**4-O-p-Coumaroylquinic acid**

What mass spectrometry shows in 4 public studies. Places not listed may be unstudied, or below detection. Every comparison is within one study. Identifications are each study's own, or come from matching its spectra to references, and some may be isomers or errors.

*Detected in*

fruit (Eriobotrya japonica)	1 study
flag leaf (Oryza sativa)	1 study
leaf (Oryza sativa)	1 study
fruit (Prunus armeniaca)	1 study